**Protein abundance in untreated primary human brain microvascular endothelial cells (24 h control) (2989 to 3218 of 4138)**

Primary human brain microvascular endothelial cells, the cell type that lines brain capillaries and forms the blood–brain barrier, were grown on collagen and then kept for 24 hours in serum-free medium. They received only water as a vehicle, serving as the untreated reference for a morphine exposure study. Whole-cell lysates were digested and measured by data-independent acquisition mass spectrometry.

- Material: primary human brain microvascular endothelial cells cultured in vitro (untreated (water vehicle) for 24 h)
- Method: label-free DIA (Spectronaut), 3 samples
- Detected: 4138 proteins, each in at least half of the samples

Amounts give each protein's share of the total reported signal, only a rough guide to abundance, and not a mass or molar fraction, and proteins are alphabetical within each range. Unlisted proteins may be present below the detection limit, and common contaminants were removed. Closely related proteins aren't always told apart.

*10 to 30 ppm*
Gene,Protein
AASS,"Alpha-aminoadipic semialdehyde synthase, mitochondrial"
ABHD16A,Phosphatidylserine lipase ABHD16A
ABI2,Abl interactor 2
ABRAXAS2,BRISC complex subunit Abraxas 2
ACAD8,"Isobutyryl-CoA dehydrogenase, mitochondrial"
ACSF3,"Malonate--CoA ligase ACSF3, mitochondrial"
ACSL1,Long-chain-fatty-acid--CoA ligase 1
ADAM17,Disintegrin and metalloproteinase domain-containing protein 17
AGL,Glycogen debranching enzyme
AGTRAP,Type-1 angiotensin II receptor-associated protein
AK6,Adenylate kinase isoenzyme 6
ANKHD1,Ankyrin repeat and KH domain-containing protein 1
ANKLE2,Ankyrin repeat and LEM domain-containing protein 2
AP5Z1,AP-5 complex subunit zeta-1
ARAP1,"Arf-GAP with Rho-GAP domain, ANK repeat and PH domain-containing protein 1"
ARFGEF1,Brefeldin A-inhibited guanine nucleotide-exchange protein 1
ARHGEF28,Rho guanine nucleotide exchange factor 28
ARL2BP,ADP-ribosylation factor-like protein 2-binding protein
ARSB,Arylsulfatase B
ARVCF,Splicing regulator ARVCF
ASAP1,"Arf-GAP with SH3 domain, ANK repeat and PH domain-containing protein 1"
ASH2L,Set1/Ash2 histone methyltransferase complex subunit ASH2
ASPM,Abnormal spindle-like microcephaly-associated protein
ATG5,Autophagy protein 5
ATL2,Atlastin-2
BAD,Bcl2-associated agonist of cell death
BCAS2,Pre-mRNA-splicing factor SPF27
BET1L,BET1-like protein
BPGM,Bisphosphoglycerate mutase
BRCC3,Lys-63-specific deubiquitinase BRCC36
CARS2,"Probable cysteine--tRNA ligase, mitochondrial"
CCDC88A,Girdin
CCNYL1,Cyclin-Y-like protein 1
CCZ1B/CCZ1,Vacuolar fusion protein CCZ1 homolog B
CD63,CD63 antigen
CDC123,Translation initiation factor eIF2 assembly protein
CDC16,Cell division cycle protein 16 homolog
CHMP2B,Charged multivesicular body protein 2b
CISD1,CDGSH iron-sulfur domain-containing protein 1
CNPY3,Protein canopy homolog 3
COG5,Conserved oligomeric Golgi complex subunit 5
CRYZL1,Quinone oxidoreductase-like protein 1
CTSL,Procathepsin L
CXXC1,CXXC-type zinc finger protein 1
DBT,"Lipoamide acyltransferase component of branched-chain alpha-keto acid dehydrogenase complex, mitochondrial"
DCTD,Deoxycytidylate deaminase
DDX18,ATP-dependent RNA helicase DDX18
DDX20,Probable ATP-dependent RNA helicase DDX20
DENND10P1/DENND10,Putative DENN domain-containing protein 10 B
DHRS1,Dehydrogenase/reductase SDR family member 1
DIDO1,Death-inducer obliterator 1
DIMT1,Dimethyladenosine transferase
DNASE1L1,Deoxyribonuclease-1-like 1
DOCK1,Dedicator of cytokinesis protein 1
DRAP1,Dr1-associated corepressor
EEFSEC,Selenocysteine-specific elongation factor
EIF4G3,Eukaryotic translation initiation factor 4 gamma 3
EIPR1,EARP and GARP complex-interacting protein 1
ELOVL1,Very long chain fatty acid elongase 1
ELP1,Elongator complex protein 1
EMC4,ER membrane protein complex subunit 4
EMC6,ER membrane protein complex subunit 6
ERBIN,Erbin
ERLIN2,Erlin-2
EXOSC1,Exosome complex component CSL4
EXOSC5,Exosome complex component RRP46
EXOSC9,Exosome complex component RRP45
FAM50A,Protein FAM50A
FBXL18,F-box/LRR-repeat protein 18
FBXO7,F-box only protein 7
FLYWCH2,FLYWCH family member 2
FRMD8,FERM domain-containing protein 8
FUNDC2,FUN14 domain-containing protein 2
GEMIN4,Gem-associated protein 4
GGH,Gamma-glutamyl hydrolase
GLRX5,"Glutaredoxin-related protein 5, mitochondrial"
GNAQ,Guanine nucleotide-binding protein G(q) subunit alpha
GNB4,Guanine nucleotide-binding protein subunit beta-4
GNPAT,Dihydroxyacetone phosphate acyltransferase
GOLGA1,Golgin subfamily A member 1
GOSR1,Golgi SNAP receptor complex member 1
GPHN,Gephyrin
GTF2H2/GTF2H2C,General transcription factor IIH subunit 2
GTF3C1,General transcription factor 3C polypeptide 1
GTF3C5,General transcription factor 3C polypeptide 5
H1-0,Histone H1.0
H1-10,Histone H1.10
HDAC2,Histone deacetylase 2
HEATR3,HEAT repeat-containing protein 3
HSF1,Heat shock factor protein 1
HSPA2,Heat shock-related 70 kDa protein 2
HTT,Huntingtin
INPP1,Inositol polyphosphate 1-phosphatase
INTS10,Integrator complex subunit 10
IQGAP3,Ras GTPase-activating-like protein IQGAP3
ISCU,Iron-sulfur cluster assembly enzyme ISCU
ITFG1,T-cell immunomodulatory protein
IWS1,Protein IWS1 homolog
KDM3B,Lysine-specific demethylase 3B
KTI12,Protein KTI12 homolog
L3HYPDH,Trans-3-hydroxy-L-proline dehydratase
LACTB,"Serine beta-lactamase-like protein LACTB, mitochondrial"
LAMTOR2,Ragulator complex protein LAMTOR2
LAMTOR5,Ragulator complex protein LAMTOR5
LARP4,La-related protein 4
LIG3,DNA ligase 3
LYN,Tyrosine-protein kinase Lyn
LYPLAL1,Lysophospholipase-like protein 1
LYSMD2,LysM and putative peptidoglycan-binding domain-containing protein 2
LZTFL1,Leucine zipper transcription factor-like protein 1
MAN2B2,Epididymis-specific alpha-mannosidase
MBD2,Methyl-CpG-binding domain protein 2
MFF,Mitochondrial fission factor
MPDU1,Mannose-P-dolichol utilization defect 1 protein
MPG,DNA-3-methyladenine glycosylase
MPZL1,Myelin protein zero-like protein 1
MRPL16,Large ribosomal subunit protein uL16m
MRPL47,Large ribosomal subunit protein uL29m
MRPS31,Small ribosomal subunit protein mS31
MRPS5,Small ribosomal subunit protein uS5m
MSH6,DNA mismatch repair protein Msh6
NAA20,N-alpha-acetyltransferase 20
NARS2,Asparaginyl-tRNA synthetase
NBAS,NBAS subunit of NRZ tethering complex
NCAPG,Condensin complex subunit 3
NCAPH,Condensin complex subunit 2
NCOR2,Nuclear receptor corepressor 2
NDUFA12,NADH dehydrogenase [ubiquinone] 1 alpha subcomplex subunit 12
NDUFAF3,NADH dehydrogenase [ubiquinone] 1 alpha subcomplex assembly factor 3
NDUFAF4,NADH dehydrogenase [ubiquinone] 1 alpha subcomplex assembly factor 4
NDUFB3,NADH dehydrogenase [ubiquinone] 1 beta subcomplex subunit 3
NFKB2,Nuclear factor NF-kappa-B p100 subunit
NLE1,Notchless protein homolog 1
NMD3,60S ribosomal export protein NMD3
NOL11,Nucleolar protein 11
NXT2/NXT1,NTF2-related export protein 2
OXR1,Oxidation resistance protein 1
PAF1,RNA polymerase II-associated factor 1 homolog
PCID2,PCI domain-containing protein 2
PDE6D,"Retinal rod rhodopsin-sensitive cGMP 3',5'-cyclic phosphodiesterase subunit delta"
PEF1,Peflin
PEX19,Peroxisomal biogenesis factor 19
PIEZO1,Piezo-type mechanosensitive ion channel component 1
PIGK,GPI-anchor transamidase
PIGU,GPI-anchor transamidase component PIGU
PIH1D1,PIH1 domain-containing protein 1
PIN4,Peptidyl-prolyl cis-trans isomerase NIMA-interacting 4
PITPNA,Phosphatidylinositol transfer protein alpha isoform
PLPP3,Phospholipid phosphatase 3
PLXNA2,Plexin-A2
POLR2I,DNA-directed RNA polymerase II subunit RPB9
PPOX,Protoporphyrinogen oxidase
PPP1R9B,Neurabin-2
PPP6R1,Serine/threonine-protein phosphatase 6 regulatory subunit 1
PPP6R3,Serine/threonine-protein phosphatase 6 regulatory subunit 3
PPWD1,Peptidylprolyl isomerase domain and WD repeat-containing protein 1
PRAG1,Inactive tyrosine-protein kinase PRAG1
PRKAG1,5'-AMP-activated protein kinase subunit gamma-1
PTPRE,Receptor-type tyrosine-protein phosphatase epsilon
PTPRK,Receptor-type tyrosine-protein phosphatase kappa
PTX3,Pentraxin-related protein PTX3
PUDP,Pseudouridine-5'-phosphatase
PUS1,Pseudouridylate synthase 1 homolog
RAB23,Ras-related protein Rab-23
RAB5A,Ras-related protein Rab-5A
RBM42,RNA-binding protein 42
RELL1,RELT-like protein 1
RHOT1,Mitochondrial Rho GTPase 1
RILPL1,RILP-like protein 1
RMDN1,Regulator of microtubule dynamics protein 1
RNF20,E3 ubiquitin-protein ligase BRE1A
RPAP1,RNA polymerase II-associated protein 1
RTL8C,Retrotransposon Gag-like protein 8C
SAP30BP,SAP30-binding protein
SELENBP1,Methanethiol oxidase
SELENON,Selenoprotein N
SELENOO,"Protein adenylyltransferase SelO, mitochondrial"
SEPTIN10,Septin-10
SLC12A4,Solute carrier family 12 member 4
SLC2A1,"Solute carrier family 2, facilitated glucose transporter member 1"
SLC38A10,Solute carrier family 38 member 10
SLC7A5,Large neutral amino acids transporter small subunit 1
SLFN5,Schlafen family member 5
SMARCD2,SWI/SNF-related matrix-associated actin-dependent regulator of chromatin subfamily D member 2
SMG1,Serine/threonine-protein kinase SMG1
SNX18,Sorting nexin-18
SNX5,Sorting nexin-5
SPC24,Kinetochore protein Spc24
SRP19,Signal recognition particle 19 kDa protein
SRPK2,SRSF protein kinase 2
SRXN1,Sulfiredoxin-1
STAG1,Cohesin subunit SA-1
STARD3NL,STARD3 N-terminal-like protein
STX5,Syntaxin-5
TAF15,TATA-binding protein-associated factor 2N
TAOK1,Serine/threonine-protein kinase TAO1
TATDN1,Deoxyribonuclease TATDN1
TBC1D4,TBC1 domain family member 4
TCAF2,TRPM8 channel-associated factor 2
TFCP2,Alpha-globin transcription factor CP2
TGFB1,Transforming growth factor beta-1 proprotein
TGFBR2,TGF-beta receptor type-2
THUMPD1,THUMP domain-containing protein 1
TIMM21,Mitochondrial import inner membrane translocase subunit Tim21
TJAP1,Tight junction-associated protein 1
TMED4,Transmembrane emp24 domain-containing protein 4
TNS2,Tensin-2
TOR1B,Torsin-1B
TOR4A,Torsin-4A
TP53BP2,Apoptosis-stimulating of p53 protein 2
TRAPPC12,Trafficking protein particle complex subunit 12
TRIM33,E3 ubiquitin-protein ligase TRIM33
TRIP11,Thyroid receptor-interacting protein 11
TSC22D2,TSC22 domain family protein 2
UBAC1,Ubiquitin-associated domain-containing protein 1
UBQLN4,Ubiquilin-4
UBXN7,UBX domain-containing protein 7
USP48,Ubiquitin carboxyl-terminal hydrolase 48
USP8,Ubiquitin carboxyl-terminal hydrolase 8
UTP14A,U3 small nucleolar RNA-associated protein 14 homolog A
UTP18,U3 small nucleolar RNA-associated protein 18 homolog
UTP6,U3 small nucleolar RNA-associated protein 6 homolog
VPS8,Vacuolar protein sorting-associated protein 8 homolog
WDR33,pre-mRNA 3' end processing protein WDR33
WDR55,WD repeat-containing protein 55
WTAP,Pre-mRNA-splicing regulator WTAP
XPO4,Exportin-4
XRCC4,DNA repair protein XRCC4
ZC3HAV1L,Zinc finger CCCH-type antiviral protein 1-like
ZNF638,Zinc finger protein 638